Title: Bos taurus KRT7 (Keratin, type II cytoskeletal 7) [Q29S21]

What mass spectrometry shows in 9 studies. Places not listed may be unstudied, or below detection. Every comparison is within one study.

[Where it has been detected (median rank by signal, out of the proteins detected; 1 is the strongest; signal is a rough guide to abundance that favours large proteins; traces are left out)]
submandibular gland: #22 of 3100 (1 study)
MDBK cells (Bos taurus with Caprine alphaherpesvirus 1): #120 of 3100 (1 study)
MDBK cells: #150 of 3100 (1 study)
endometrial epithelial cells: #130 of 1700 (1 study)
blood serum: #93 of 400 (1 study)
milk: #250 of 400 (1 study)
rumen epithelium: #800 of 3000 (1 study)
anterior pituitary: #1000 of 3800 (1 study)

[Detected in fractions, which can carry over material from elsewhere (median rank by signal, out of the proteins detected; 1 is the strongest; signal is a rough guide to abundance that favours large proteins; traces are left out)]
oviduct, decellularized extracellular matrix: #93 of 2500 (1 study)
endometrium, decellularized extracellular matrix: #160 of 1900 (1 study)
uterine fluid, extracellular vesicles: #410 of 2100 (1 study)

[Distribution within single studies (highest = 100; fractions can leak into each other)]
oviduct decellularized extracellular matrix 100, endometrium decellularized extracellular matrix 45

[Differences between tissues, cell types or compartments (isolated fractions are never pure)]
endometrium vs oviduct [Bos taurus decellularized extracellular matrix]: 2.2x lower (n=10)